Rattus norvegicus Emc4, ER membrane protein complex subunit 4

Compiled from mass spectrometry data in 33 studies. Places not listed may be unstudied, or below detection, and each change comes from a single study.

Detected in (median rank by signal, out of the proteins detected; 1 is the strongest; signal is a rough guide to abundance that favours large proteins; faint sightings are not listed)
- kidney tubules [no. 1400 of 5900 (1 study)]
- R28 cells [no. 1200 of 4200 (1 study)]
- glomerulus [no. 1500 of 6200 (1 study)]
- cerebral cortex [no. 1200 of 3900 (1 study)]
- INS-1E cells [no. 2000 of 10000 (1 study)]
- cultured neuronal cells [no. 2100 of 6300 (1 study)]
- Sertoli cells [no. 1800 of 4400 (1 study)]
- trigeminal ganglion [no. 2200 of 4800 (1 study)]
- heart [no. 2800 of 6400 (3 studies, 2600 to 3800)]
- hippocampus [no. 3200 of 8000 (3 studies, 2500 to 4000)]
- NR8383 cells [no. 2800 of 6000 (1 study)]
- astrocytes [no. 2200 of 3700 (1 study)]
- liver [no. 2500 of 4600 (3 studies, 1800 to 2600)]
- cardiomyocytes [no. 2400 of 4000 (1 study)]
- cerebellum molecular layer [no. 2700 of 5100 (1 study)]
- kidney [no. 3400 of 7300 (3 studies, 2800 to 3500)]
- bone marrow mesenchymal stromal cells [no. 3500 of 7300 (1 study)]
- spinal cord [no. 3300 of 6700 (2 studies, 2800 to 3800)]
- spermatids [no. 2700 of 4200 (1 study)]
- cerebellar white matter [no. 2900 of 4900 (1 study)]
- frontal cortex [no. 3200 of 5800 (2 studies, 2100 to 4300)]
- spermatocytes [no. 2800 of 4300 (1 study)]
- submandibular gland [no. 2900 of 4700 (1 study)]
- left atrium [no. 3600 of 5600 (1 study)]
- primitive heart tube [no. 4400 of 7100 (1 study)]
- neurointermediate lobe of pituitary [no. 4700 of 7400 (2 studies, 4100 to 5300)]
- heart primordium [no. 4800 of 7200 (1 study)]

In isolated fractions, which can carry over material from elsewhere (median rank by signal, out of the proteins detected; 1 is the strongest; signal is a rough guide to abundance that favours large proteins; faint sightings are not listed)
- INS-1E cells, membranes [no. 1100 of 9300 (1 study)]

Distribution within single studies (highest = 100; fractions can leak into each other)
- fractions of INS-1E cells: membranes 100, whole 46, nucleus 16

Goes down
- membrane-enriched fraction of rat L6 myoblast cell line differentiated into myotubes | 7-day myotubes vs undifferentiated myoblasts | 1.4-fold (n=3)

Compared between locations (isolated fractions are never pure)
- Rattus norvegicus INS-1E cells | membrane fraction vs total lysate | 1.8-fold higher (n=3)
- Rattus norvegicus INS-1E cells | nucleus vs total lysate | 2.9-fold lower (n=3)

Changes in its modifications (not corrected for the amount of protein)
- S36 phosphorylation (D4A0W1): differentiated rat L6 myotubes | hyperosmotic stress vs untreated | 1.9-fold higher (n=3)